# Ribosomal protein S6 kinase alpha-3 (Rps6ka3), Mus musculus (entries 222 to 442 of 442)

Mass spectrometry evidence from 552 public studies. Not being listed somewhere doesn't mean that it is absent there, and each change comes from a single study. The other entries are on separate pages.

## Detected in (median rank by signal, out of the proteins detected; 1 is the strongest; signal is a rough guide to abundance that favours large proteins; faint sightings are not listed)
- splenic red pulp macrophages: no. 2600 of 6400 (1 study)
- femur: no. 2600 of 6200 (1 study)
- forebrain: no. 2800 of 7600 (1 study)
- brown adipose tissue: no. 2200 of 4700 (8 studies, middle half 1900 to 2600)
- BV-2 cells: no. 2600 of 6200 (3 studies, 1700 to 2800)
- calvarial osteoblasts: no. 2300 of 4800 (1 study)
- Pfa1 embryonic fibroblasts: no. 1700 of 2800 (1 study)
- cerebellum: no. 2600 of 6300 (6 studies, 1700 to 3700)
- tendon: no. 2000 of 3600 (1 study)
- 1-cell embryo: no. 1700 of 2500 (1 study)
- neural stem cells: no. 2200 of 4000 (3 studies, 1500 to 2200)
- inhibitory forebrain neurons: no. 2100 of 3800 (1 study)
- Hoxb8-derived neutrophils: no. 2200 of 3900 (1 study)
- NCU10K cells: no. 2100 of 3600 (1 study)
- kidney tubules: no. 2700 of 6100 (2 studies, 2600 to 2900)
- retinal progenitor cells: no. 2400 of 4700 (1 study)
- osteoclasts: no. 2100 of 3400 (1 study)
- cortical neurons: no. 2700 of 5800 (6 studies, 1800 to 3700)
- oocytes and preimplantation embryos: no. 1800 of 2600 (1 study)
- liver: no. 2800 of 5900 (30 studies, middle half 2100 to 3600)
- submandibular gland: no. 2200 of 3900 (1 study)
- embryonic stem cells: no. 2600 of 5300 (15 studies, middle half 2200 to 2800)
- fetal liver HSPCs: no. 2200 of 3800 (1 study)
- sublingual gland: no. 2300 of 3900 (1 study)
- MEF cells: no. 2600 of 5100 (1 study)
- hippocampal neurons: no. 3200 of 7300 (2 studies, 2400 to 3900)
- brain endothelial cells: no. 3000 of 6400 (2 studies, 2500 to 3400)
- circle of Willis: no. 2400 of 4000 (1 study)
- primary myoblasts: no. 2900 of 6000 (1 study)
- cardiomyocytes: no. 2900 of 5800 (2 studies, 2300 to 3500)
- brainstem: no. 2700 of 5000 (2 studies, 1500 to 3900)
- cortical neurons (Mus musculus with West Nile virus): no. 2700 of 4800 (1 study)
- AML12 cells: no. 2500 of 4100 (3 studies, 2000 to 2900)
- hepatocytes: no. 3400 of 7700 (2 studies, 1900 to 4900)
- small intestine epithelium: no. 2600 of 4200 (2 studies, 2200 to 3000)
- kidney medullary cells: no. 2600 of 4200 (1 study)
- C2C12 myotubes: no. 2900 of 5400 (2 studies, 1900 to 4000)
- primary neurons: no. 3800 of 9200 (1 study)
- cortico-hippocampal neurons: no. 2500 of 3800 (1 study)
- mIMCD-3 cells: no. 2900 of 5100 (2 studies, 2700 to 3000)
- Hoxb8 progenitor cells: no. 2800 of 4800 (1 study)
- sperm: no. 2800 of 4600 (2 studies, 2700 to 2900)
- cortical GFP-negative cells: no. 2900 of 4700 (1 study)
- cortical cultures: no. 2900 of 4200 (1 study)
- midbrain: no. 3100 of 5100 (1 study)
- E0771 cells: no. 3400 of 6000 (1 study)
- CGR8 cells: no. 3400 of 6000 (1 study)
- cerebral cortex: no. 3700 of 6800 (7 studies, 1600 to 4800)
- brain: no. 3700 of 6700 (18 studies, middle half 2500 to 4000)
- hippocampus: no. 3900 of 6800 (9 studies, middle half 3000 to 4100)
- cortex: no. 3900 of 6700 (1 study)
- thalamus: no. 4900 of 8800 (1 study)
- prefrontal cortex: no. 4200 of 6200 (1 study)
- hypothalamus: no. 4300 of 6300 (1 study)

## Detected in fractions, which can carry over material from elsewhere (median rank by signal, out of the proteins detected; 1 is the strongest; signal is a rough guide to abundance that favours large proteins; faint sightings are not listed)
- brain endothelial cells, extracellular vesicles: no. 56 of 4900 (1 study)
- T-cell blasts, exosomes: no. 100 of 3100 (1 study)
- gastrocnemius muscle, soluble fraction: no. 340 of 4300 (1 study)
- bone marrow, cytoplasm: no. 480 of 7300 (1 study)
- primary myoblasts, cytoplasm: no. 400 of 3800 (1 study)
- T-cell blasts, T-cell immunological synaptosomes: no. 410 of 3300 (1 study)
- blood plasma, extracellular vesicles: no. 300 of 1500 (1 study)
- liver, extracellular matrix: no. 460 of 2800 (1 study)
- pancreas, soluble fraction: no. 690 of 4000 (1 study)
- bone marrow neutrophils, neutrophil extracellular traps: no. 830 of 4600 (1 study)
- lung, extracellular vesicles: no. 820 of 3600 (1 study)
- bone marrow, membranes: no. 1300 of 8500 (1 study)
- heart left ventricle, soluble fraction: no. 860 of 3800 (1 study)
- liver, cytoplasm: no. 1200 of 6600 (1 study)
- MH-S cells, extracellular vesicles: no. 1000 of 4300 (1 study)
- bone marrow neutrophils, neutrophil extracellular traps (Mus musculus with SFTS virus): no. 1100 of 4200 (1 study)
- mesothelial cells, cytosol: no. 1200 of 4200 (1 study)
- retina, membranes: no. 1200 of 4200 (1 study)
- C2C12 cells, cytoplasm: no. 1600 of 6900 (1 study)
- heart, membranes: no. 1400 of 4900 (1 study)
- brain microvessels, microvascular fragments: no. 2300 of 9100 (1 study)
- embryonic stem cells, chromatin: no. 2300 of 7900 (1 study)

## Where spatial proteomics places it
- cytosol: E14TG2a cells

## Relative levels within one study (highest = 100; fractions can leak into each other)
- podocytes 100, glomerular endothelial cells 63, mesangial cells 47
- thymus 100, spleen 72, lung 27
- late 1-cell embryo 100, MII oocytes 97, late 2-cell embryo 90, 4-cell embryo 88, down to blastocyst 31
- cultured microglia 100, microglia 75, BV-2 cells 44
- cerebellum 100, cerebral cortex 40, hippocampus 39
- kidney 100, brain 51, liver 48
- gonadal adipose tissue 100, stomach 95, large intestine 92, lung 92, down to liver 18
- sciatic nerve 100, paw skin 70, dorsal root ganglion 62, dorsal spinal cord 32
- fractions of neural stem cells: cytosol 100, whole 54, nucleus 8
- fractions of 4T1 cells: large extracellular vesicles 100, small extracellular vesicles 83, blebbisomes 53, 2800 g pellet 39, down to motile vesicles 27

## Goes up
- trametinib plus nintedanib (3 days) vs untreated [secreted proteins in concentrated culture supernatant of mouse 9091 pancreatic cancer cells]: 3.8-fold (n=3)
- trametinib plus nintedanib (7 days) vs untreated [secreted proteins in concentrated culture supernatant of mouse 9091 pancreatic cancer cells]: 3.7-fold (n=3)
- day 3 vs day 0 of reprogramming, CYLD-deficient [mouse embryonic fibroblasts and early iPSC colonies during reprogramming with Yamanaka factors]: 1.6-fold (n=3)
- epiblast-like stem cells (72 h) vs 2iL ground state [mouse E14Tg2a embryonic stem cells]: quantified only in EpiLSC (n=3)
- 96 h vs 0 h [mouse embryonic stem cell-derived gastruloids]: 1.8-fold (n=3)
- 120 h vs 0 h [mouse embryonic stem cell-derived gastruloids]: 2.3-fold (n=3)
- day 4 neutrophils vs day 0 progenitors, control cells [neutrophils differentiated from mouse Hoxb8 cells for 4 days vs mouse Hoxb8 cell-derived progenitors, before differentiation]: 1.7-fold (n=3)
- Foxn1 overexpression vs GFP control, both in hypoxia [cultured mouse keratinocytes co-cultured with dermal fibroblasts]: 1.6-fold
- unilateral ureteral obstruction vs sham operation [kidney of adult mice]: 6.9-fold (n=5)
- ethanol vs untreated, in wild-type cells [mouse kidney medullary (KM) cells]: 2.1-fold (n=3)
- hepatocyte-specific HyD-LIR-Venus expression (Alb-Cre) vs HyD-LIR flox/flox control without Cre [livers of 5-week-old HyD-LIR flox/flox mice]: 2.6-fold
- CCl4 vs olive oil control [liver of male C57BL/6 mice]: 1.7-fold (n=3)
- advanced NASH (fibrotic) vs normal [liver of mice]: 1.7-fold (n=8)
- liver-specific Lonp1 knockout vs wild type [liver of mice]: 1.7-fold (n=3)
- 4F mini-oocytes (day 21) vs in vivo fully grown oocytes [oocyte-like cells (mini-oocytes) induced in culture from mouse embryonic stem cells vs fully grown oocytes collected from ovaries of mice]: 1.7-fold (n=3)
- IFN-γ activation vs resting [phagosomes isolated from RAW264.7 mouse macrophages]: quantified only in IFN-γ (n=3)
- Maea conditional knockout (Vav1-Cre) vs wild type [sorted blood reticulocytes of mice]: 1.3-fold (n=2)

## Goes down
- LPS + IL-4 stimulation vs naive [primary B cells from mouse lymph nodes, activated in culture]: 1.8-fold (n=3)
- activated vs naive [primary B cells from mouse lymph nodes]: 1.7-fold (n=3)
- LPS and IL-4 (24 h) vs naive [CD19+ B cells sorted from lymph nodes of adult C57BL/6 mice]: 1.7-fold (n=3)
- anti-CD40 + IL-4 (40 h) vs naive [B cells purified from lymph nodes of adult C57BL/6 mice]: 2.1-fold (n=3)
- anti-IgM + anti-CD40 (40 h) vs naive [B cells purified from lymph nodes of adult C57BL/6 mice]: 1.6-fold (n=3)
- anti-IgM + anti-CD40 + IL-4 (40 h) vs naive [B cells purified from lymph nodes of adult C57BL/6 mice]: 2-fold (n=3)
- anti-IgM + IL-4 (40 h) vs naive [B cells purified from lymph nodes of adult C57BL/6 mice]: 1.7-fold (n=3)
- blastocyst vs full-grown oocyte [blastocysts from C57BL/6J female x PWK/PhJ male mice, cultured in vitro from 8-cell embryos vs full-grown oocytes of C57BL/6J female mice]: quantified only in Full-grown oocyte (n=2)
- leukemia with heterozygous mutant IL7R vs control pro/pre-B cells [sorted CD45-intermediate B220-intermediate IgM-negative pro- and pre-B cell precursors from bone marrow of mice]: 1.7-fold (n=3)
- CD3/CD28 activation for 48 h vs non-stimulated, empty vector [primary CD4+ T cells from mice transduced with an empty vector]: 1.8-fold (n=4)
- CD3/CD28 stimulation for 48 h vs not stimulated, Foxk1 knockout [CD8+ T cells from wild-type mice]: 2.2-fold (n=4)
- wild-type C. rodentium-attached cells (6 dpi) vs uninfected [EpCAM+ colonic epithelial cells sorted from distal colon of C57BL/6 mice]: 1.7-fold (n=3)
- CRM12 C. rodentium-attached cells (6 dpi) vs uninfected [EpCAM+ colonic epithelial cells sorted from distal colon of C57BL/6 mice]: 1.7-fold (n=3)
- ZNG1 mutant vs wild type, both with Beng50 [cultured mouse cells with mutant ZNG1 vs cultured mouse cells with wild-type ZNG1]: 2.4-fold (n=4)
- CYLD-deficient vs wild-type, day 4 of reprogramming [mouse embryonic fibroblasts and early iPSC colonies during reprogramming with Yamanaka factors]: 1.6-fold (n=3)
- XO vs XX wild type [female 1.8 XX mouse embryonic stem cells]: 1.9-fold (n=6)
- 8 weeks high-fat diet vs 8 weeks regular chow [epididymal visceral white adipose tissue of mice]: 3.4-fold (n=5)
- 4 weeks high-fat diet then 4 weeks chow vs 8 weeks regular chow [epididymal visceral white adipose tissue of mice]: 4-fold (n=5)
- COX10 knockout vs wild type [gastrocnemius muscle of adult male mice]: 2.3-fold (n=3)
- 6-AN/Cys@ZIF-8 (24 h) vs untreated [mouse Hepa1-6 hepatoma cells]: 1.9-fold (n=4)
- LPS (6 h) vs untreated [immortalized mouse macrophages (wild type)]: 1.6-fold (n=3)
- LPS (24 h) vs untreated [immortalized mouse macrophages (wild type)]: 1.5-fold (n=3)
- LPS (6 h) vs untreated, in MARCKS knockout cells [immortalized mouse macrophages with CRISPR MARCKS knockout]: 1.5-fold (n=3)
- NPLC0393 vs no NPLC0393, both with CCl4 [liver of male C57BL/6 mice]: 1.4-fold (n=3)
- 4 weeks vs 1 week of age [liver of C57BL/6J mice]: 1.7-fold (n=10)
- osmotic stress (sucrose 450 mosm/L, 24 h) vs control medium, both mock transfected [mouse embryonic fibroblast (MEF) cells]: 2.3-fold (n=5)
- osmotic stress (sucrose 450 mosm/L, 24 h) vs control medium, both Bpgm knockdown [mouse embryonic fibroblast (MEF) cells]: 1.9-fold (n=5)
- APP NL-G-F knock-in vs wild type, 12 months old [CD11b-positive microglia isolated from cerebrum of mice]: 1.8-fold (n=3)
- 24 h activation with anti-CD3/CD28 vs resting, young mice [naive CD4+ T cells purified from spleens of mice]: 1.7-fold (n=3)
- Padi6 homozygous knockout vs Padi6 heterozygous [germinal vesicle oocytes of Padi6 mutant mice]: 2.3-fold (n=3)
- zygotene vs leptotene spermatocytes [sorted male germ cells from mouse testis]: 1.6-fold (n=3)
- activated (CD11a-positive) vs control (CD11a-negative) CD4+ T cells, in wild-type mice [flow-sorted splenic CD4+ T cells from Plasmodium chabaudi-infected mice at day 6 of infection]: 1.9-fold (n=3)
- activated (CD11a-positive) vs control (CD11a-negative) CD4+ T cells, in P2rx7 knockout mice [flow-sorted splenic CD4+ T cells from Plasmodium chabaudi-infected mice at day 6 of infection]: 2-fold (n=3)
- cold (5 °C) vs thermoneutral (30 °C), 3 weeks [subcutaneous white adipose tissue of male C57BL/6J mice]: 1.7-fold (n=5)

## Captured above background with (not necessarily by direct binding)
- PSD95 intrabody-TurboID vs control TurboID, wild-type mice, 6 months [biotinylated proteins captured from hippocampal CA1 pyramidal neurons of mice]: quantified only in WT 6m PSD95 (n=4)
- PSD95-TurboID in stratum oriens vs control TurboID [biotinylated proteins captured from hippocampal CA1 of mice]: quantified only in Stratum oriens (n=4)
- hydroxylamine-treated vs no-hydroxylamine control, untreated cells [acyl-biotin exchange pull-downs from immortalized mouse bone marrow-derived macrophages]: 3.1-fold (n=3)
- Advillin-Cre TurboID vs Cre-negative control, both given biotin water [streptavidin pull-downs from plantar paw skin of adult mice fed biotin water]: quantified only in TurboID peripheral terminals (n=9)
- CHD1 antibody pull-down vs IgG control pull-down [anti-CHD1 pull-downs of crosslinked chromatin from mouse prostate adenocarcinoma epithelial cells vs anti-IgG pull-downs of crosslinked chromatin from mouse prostate adenocarcinoma epithelial cells]: 5.5-fold (n=2)
- TurboID-TTP pull-down vs TurboID alone, both after LPS for 4 h [streptavidin pull-downs of biotinylated proteins from mouse RAW264.7 macrophage cells expressing TurboID]: 2.3-fold (n=3)
- PSD-targeted TurboID vs no TurboID [streptavidin pull-downs from somatosensory cortex of Sim1-Cre mice (layer 5 PT neurons)]: quantified only in Sim1 PSD (n=2)
- PSD-targeted TurboID vs cytoplasmic TurboID [streptavidin pull-downs from somatosensory cortex of Sim1-Cre mice (layer 5 PT neurons)]: quantified only in Sim1 PSD (n=3)

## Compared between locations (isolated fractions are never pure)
- MoVes vs small EVs [extracellular vesicles from mouse 4T1 breast cancer cells]: 2.8-fold lower (n=3)
- MoVes vs large EVs [extracellular vesicles from mouse 4T1 breast cancer cells]: 4.3-fold lower (n=3)
- isolated brain endothelial cells vs full brain tissue [Mus musculus]: 3.1-fold higher (n=4)
- cTECs vs mTECs [Mus musculus]: 1.4-fold higher (n=3)
- dorsal spinal cord vs dorsal root ganglia [Mus musculus]: 1.9-fold lower (n=6)
- BFP-positive vs reporter-negative cells [FACS-sorted cells from mouse embryonic stem cell-derived gastruloids]: 1.9-fold lower (n=3)
- kidney vs brain [Mus musculus]: 1.9-fold higher (n=2)
- kidney vs liver, ZT4 [Mus musculus nuclear extract]: 3.1-fold higher (n=3)
- kidney vs liver, ZT7 [Mus musculus nuclear extract]: 2.8-fold higher (n=3)
- kidney vs liver, ZT10 [Mus musculus nuclear extract]: 3.9-fold higher (n=3)
- left atrium vs left ventricle [heart tissue of mice]: 1.8-fold higher (n=3)
- lung vs kidney [Mus musculus]: quantified only in lung (n=3)
- lung vs liver, ZT7 [Mus musculus nuclear extract]: 4.2-fold higher (n=3)
- lung vs liver, ZT10 [Mus musculus nuclear extract]: 3.2-fold higher (n=3)
- nucleus vs whole cell input [mouse neural stem cells]: 6.4-fold lower (n=4)
- nucleus vs cytosol [mouse neural stem cells]: 13-fold lower (n=4)
- pDC vs cDC1 [Mus musculus]: 2-fold higher (n=4)
- podocytes vs endothelial cells [Mus musculus]: 1.6-fold higher (n=5)
- preCFU-E vs preMegE, both wild type [Mus musculus]: 1.7-fold lower (n=3)
- TIS vs parental cell lysate [Mus musculus T-cell blasts]: 2.4-fold higher (n=3)
- exosomes vs parental cell lysate [Mus musculus T-cell blasts]: 18-fold higher (n=3)
- TIS vs parental cell lysate [Mus musculus T-cell blasts]: 4.9-fold higher (n=3)
- exosomes vs parental cell lysate [Mus musculus T-cell blasts]: 1.6-fold higher (n=3)

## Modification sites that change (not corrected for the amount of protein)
- S17 phosphorylation (P18654): insulin stimulation vs no insulin, both untreated [3T3-L1 adipocytes differentiated in culture from fibroblasts]: 3.6-fold higher (n=4)
- S369 phosphorylation (P18654): insulin stimulation vs no insulin, both untreated [3T3-L1 adipocytes differentiated in culture from fibroblasts]: 4.7-fold higher (n=4)
- S369 phosphorylation (P18654): dexamethasone vs untreated, both insulin-stimulated [mouse 3T3-L1 adipocytes differentiated in culture]: 1.9-fold lower (n=4)
- S369 phosphorylation (P18654): dexamethasone vs untreated, both unstimulated [mouse 3T3-L1 adipocytes differentiated in culture]: 2.5-fold lower (n=4)
- S369 phosphorylation (P18654): EPO vs untreated, wild-type JAK2 [mouse Ba/F3 pro-B cells expressing JAK2]: 1.9-fold higher (n=4)
- S369 phosphorylation (P18654): ruxolitinib and EPO vs EPO alone, wild-type JAK2 [mouse Ba/F3 pro-B cells expressing JAK2]: 4-fold lower (n=4)
- S369 phosphorylation (P18654): MEK inhibitor vs DMSO [mouse Ba/F3 pro-B cells expressing JAK2 V617F]: 1.8-fold lower (n=4)
- S369 phosphorylation (P18654): Ybx1 shRNA knockdown vs non-targeting shRNA [mouse Ba/F3 pro-B cells expressing JAK2 V617F]: 2.8-fold lower (n=4)
- S369 phosphorylation (P18654): quizartinib (24 h) vs untreated [mouse Ba/F3 cells expressing FLT3-ITD with the insertion in the juxtamembrane domain]: 2.6-fold lower (n=4)
- S369 phosphorylation (P18654): Fgfr2 lacking exon 18 overexpression vs GFP [mouse NMuMG mammary epithelial cells stably expressing the indicated construct]: 1.5-fold lower (n=4)
- S375 phosphorylation (P18654): BCNU and auranofin (2 h) vs untreated, both stimulated with insulin [3T3-L1 adipocytes differentiated in culture from fibroblasts]: 2.5-fold higher (n=4)
- S375 phosphorylation (P18654): insulin stimulation vs no insulin, both untreated [3T3-L1 adipocytes differentiated in culture from fibroblasts]: 22-fold higher (n=4)
- S375 phosphorylation (P18654): insulin (100 nM, 10 min) vs no insulin, in control cells [mouse 3T3-L1 adipocytes differentiated in culture]: 19-fold higher (n=6)
- S375 phosphorylation (P18654): insulin (100 nM, 10 min) vs no insulin, in dexamethasone-treated cells [mouse 3T3-L1 adipocytes differentiated in culture]: quantified only in dex insulin (n=4)
- S375 phosphorylation (P18654): insulin (100 nM, 10 min) vs no insulin, in MPQ-treated cells [mouse 3T3-L1 adipocytes differentiated in culture]: 25-fold higher (n=4)
- S375 phosphorylation (P18654): insulin (100 nM, 10 min) vs no insulin, in antimycin A-treated cells [mouse 3T3-L1 adipocytes differentiated in culture]: 23-fold higher (n=4); this study has 3 more such comparisons
- S375 phosphorylation (P18654): EPO vs untreated, wild-type JAK2 [mouse Ba/F3 pro-B cells expressing JAK2]: 5.4-fold higher (n=4)
- S375 phosphorylation (P18654): ruxolitinib and EPO vs EPO alone, wild-type JAK2 [mouse Ba/F3 pro-B cells expressing JAK2]: quantified only in WT EPO (n=4)
- S375 phosphorylation (P18654): MEK inhibitor vs DMSO [mouse Ba/F3 pro-B cells expressing JAK2 V617F]: quantified only in DMSO (n=4)
- S386 phosphorylation (P18654): BCNU and auranofin (2 h) vs untreated, both stimulated with insulin [3T3-L1 adipocytes differentiated in culture from fibroblasts]: 2.2-fold higher (n=4)
- S386 phosphorylation (P18654): Fgfr2 lacking exon 18 overexpression vs GFP [mouse NMuMG mammary epithelial cells stably expressing the indicated construct]: quantified only in Fgfr2-dE18 (n=4)
- S392 phosphorylation (P18654): Fgfr2 lacking exon 18 overexpression vs GFP [mouse NMuMG mammary epithelial cells stably expressing the indicated construct]: 1.8-fold higher (n=4)
- S415 phosphorylation (P18654): 32 °C vs 37 °C, both in 350 mOsm/l medium [quiescent primary lung fibroblasts from mice, grown to confluence in culture]: 1.5-fold lower (n=2)
- S415 phosphorylation (P18654): compound 258 (2 h) vs vehicle (2 h) [muscle bundles of mice]: 3-fold higher (n=5)
- S415 phosphorylation (P18654): compound 258 (30 min) vs vehicle (30 min) [muscle bundles of mice]: 1.8-fold higher (n=5)
- S715 phosphorylation (P18654): insulin (100 nM, 10 min) vs no insulin, in dexamethasone-treated cells [mouse 3T3-L1 adipocytes differentiated in culture]: 1.7-fold higher (n=4)
- S715 phosphorylation (P18654): chronic insulin vs untreated, both insulin-stimulated [mouse 3T3-L1 adipocytes differentiated in culture]: 1.6-fold lower (n=4)
- S715 phosphorylation (P18654): dexamethasone vs untreated, both insulin-stimulated [mouse 3T3-L1 adipocytes differentiated in culture]: 2-fold lower (n=4)
- S715 phosphorylation (P18654): dexamethasone vs untreated, both unstimulated [mouse 3T3-L1 adipocytes differentiated in culture]: 2.5-fold lower (n=4)
- S715 phosphorylation (P18654): JAK2 V617F vs wild-type JAK2, both untreated [mouse Ba/F3 pro-B cells expressing JAK2]: 1.6-fold lower (n=4)
- S715 phosphorylation (P18654): Ybx1 shRNA knockdown vs non-targeting shRNA [mouse Ba/F3 pro-B cells expressing JAK2 V617F]: 1.6-fold lower (n=4)
- S715 phosphorylation (P51812): 4OHT induction of cRAF-ErT2 (2 h) vs non-induced, both with DMSO [Erk1-knockout, Erk2-null mouse embryonic stem cells expressing analogue-sensitive Erk2 Q103A and inducible cRAF-ErT2]: 1.9-fold higher (n=3)
- S715 phosphorylation (P18654): full-length Fgfr2 overexpression vs GFP [mouse NMuMG mammary epithelial cells stably expressing the indicated construct]: 4.8-fold higher (n=4)
- S715 phosphorylation (P18654): Fgfr2 lacking exon 18 overexpression vs GFP [mouse NMuMG mammary epithelial cells stably expressing the indicated construct]: 1.9-fold higher (n=4)
- S715 phosphorylation (P18654): Fgfr2 lacking exon 18 vs full-length Fgfr2 [mouse NMuMG mammary epithelial cells stably expressing the indicated construct]: 2.5-fold lower (n=4)
- T365 phosphorylation (P18654): insulin stimulation vs no insulin, both untreated [3T3-L1 adipocytes differentiated in culture from fibroblasts]: 7.1-fold higher (n=4)
- T365 phosphorylation (P18654): insulin (100 nM, 10 min) vs no insulin, in control cells [mouse 3T3-L1 adipocytes differentiated in culture]: 4.5-fold higher (n=6)
- T365 phosphorylation (P18654): insulin (100 nM, 10 min) vs no insulin, in dexamethasone-treated cells [mouse 3T3-L1 adipocytes differentiated in culture]: 4.8-fold higher (n=4)
- T365 phosphorylation (P18654): insulin (100 nM, 10 min) vs no insulin, in TNF-treated cells [mouse 3T3-L1 adipocytes differentiated in culture]: 4.6-fold higher (n=4)
- T365 phosphorylation (P18654): insulin (100 nM, 10 min) vs no insulin, in MPQ-treated cells [mouse 3T3-L1 adipocytes differentiated in culture]: 5.6-fold higher (n=4); this study has 6 more such comparisons
- T365 phosphorylation (P18654): EPO vs untreated, wild-type JAK2 [mouse Ba/F3 pro-B cells expressing JAK2]: 2.7-fold higher (n=4)
- T365 phosphorylation (P18654): ruxolitinib and EPO vs EPO alone, wild-type JAK2 [mouse Ba/F3 pro-B cells expressing JAK2]: 9-fold lower (n=4)
- T365 phosphorylation (P18654): quizartinib (1.5 h) vs untreated [mouse Ba/F3 cells expressing FLT3-ITD with the insertion in the juxtamembrane domain]: 4.5-fold lower (n=4)
- T365 phosphorylation (P18654): quizartinib (24 h) vs untreated [mouse Ba/F3 cells expressing FLT3-ITD with the insertion in the juxtamembrane domain]: 4.6-fold lower (n=4)
- T365 phosphorylation (P18654): quizartinib (24 h) vs untreated [mouse Ba/F3 cells expressing FLT3-ITD with the insertion in the tyrosine kinase domain]: 4.1-fold lower (n=4)
- T365 phosphorylation (P18654): HBSS starvation (1 h) vs fed DMEM, in ULK1-re-expressing cells [ULK1/ULK2 double knockout mouse embryonic fibroblasts]: 2.3-fold lower (n=5)
- T365 phosphorylation (P18654): BVD-523 vs no inhibitor, Erk1 R84S, day 3 [mouse NIH3T3 cell clones stably expressing human Erk1]: 2.8-fold lower (n=3)
- T419 phosphorylation (P18654): pilocarpine-induced status epilepticus vs mock treatment, both 4 h after, diazepam given to both [hippocampus of adult male C57BL/6N mice]: 1.7-fold higher (n=4)
- T577 phosphorylation (P18654): full-length Fgfr2 overexpression vs GFP [mouse NMuMG mammary epithelial cells stably expressing the indicated construct]: quantified only in Fgfr2-FL (n=4)
- Y356 phosphotyrosine (P18654): Fgfr2 lacking exon 18 vs full-length Fgfr2 [mouse NMuMG mammary epithelial cells stably expressing the indicated construct]: 3.6-fold lower (n=3)
- Y488 phosphotyrosine (P18654): Fgfr2 lacking exon 18 vs full-length Fgfr2 [mouse NMuMG mammary epithelial cells stably expressing the indicated construct]: 26-fold lower (n=3)
- Y644 phosphotyrosine (P18654): Fgfr2 lacking exon 18 vs full-length Fgfr2 [mouse NMuMG mammary epithelial cells stably expressing the indicated construct]: quantified only in Fgfr2-FL (n=3)